# Bos taurus ALB (Albumin)

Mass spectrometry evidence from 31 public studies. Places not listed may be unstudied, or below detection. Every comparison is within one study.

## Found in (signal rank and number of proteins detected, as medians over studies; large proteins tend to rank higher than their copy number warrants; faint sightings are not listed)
kidney: no. 1 of 5200 (1 study)
testis: no. 1 of 4400 (1 study)
corpus luteum: no. 1 of 1700 (1 study)
vitreous humor: no. 1 of 1200 (1 study)
anterior pituitary: no. 2 of 3800 (1 study)
blood serum: no. 1 of 400 (1 study)
blood plasma: no. 1 of 220 (2 studies)
rumen wall: no. 2 of 560 (1 study)
foodcrust: no. 2 of 230 (1 study)
Brie cheese (microbial community with Bos taurus): no. 5 of 1400 (1 study)
rumen epithelium: no. 9 of 3000 (1 study)
cottage cheese (microbial community with Bos taurus): no. 5 of 700 (1 study)
submandibular gland: no. 11 of 3100 (1 study)
milk (Bos mutus with Bos taurus): no. 4 of 410 (1 study)
milk: no. 4 of 400 (3 studies, 2 to 8)
yogurt (microbial community with Bos taurus): no. 5 of 580 (1 study)
liver: no. 6 of 720 (1 study)
long bone: no. 3 of 90 (1 study)
kefir (microbial community with Bos taurus): no. 8 of 390 (1 study)
sour cream (microbial community with Bos taurus): no. 10 of 400 (1 study)
longissimus thoracis muscle: no. 21 of 600 (1 study)
skeletal muscle: no. 32 of 220 (1 study)
milk somatic cells: no. 220 of 1500 (1 study)

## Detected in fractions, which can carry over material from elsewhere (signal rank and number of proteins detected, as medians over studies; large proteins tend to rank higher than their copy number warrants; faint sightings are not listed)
blood serum, filter-retained particles: no. 1 of 1100 (1 study)
fetal bovine serum, small extracellular vesicles: no. 1 of 800 (1 study)
infant formula, extracellular vesicles: no. 3 of 480 (1 study)
vitreous humor, extracellular vesicles: no. 5 of 970 (1 study)
bone, guanidine HCl extract: no. 6 of 620 (1 study)
bone, hydroxylamine extract: no. 5 of 410 (1 study)
wastewater, soluble fraction (Homo sapiens with Sus scrofa with Gallus gallus with Bos taurus with Rattus norvegicus with Mus musculus): no. 7 of 620 (1 study)
uterine fluid, extracellular vesicles: no. 12 of 1600 (2 studies, 2 to 22)
bone, hydroxylamine extract of residue: no. 9 of 290 (1 study)
ovarian medulla, decellularized extracellular matrix: no. 26 of 2200 (1 study)
ovarian cortex, decellularized extracellular matrix: no. 24 of 1900 (1 study)
oviduct, decellularized extracellular matrix: no. 29 of 2500 (1 study)
endometrium, decellularized extracellular matrix: no. 26 of 1900 (1 study)
liver, membranes: no. 22 of 1000 (1 study)
heart, mitochondria: no. 50 of 3500 (1 study)
milk, extracellular vesicles: no. 64 of 500 (2 studies, 12 to 120)
rod outer segments, membranes: no. 230 of 2900 (1 study)

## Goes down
heat inactivation after EV depletion vs heat inactivation before EV depletion [small extracellular vesicles isolated by ultracentrifugation from foetal bovine serum]: 3.8-fold (n=3)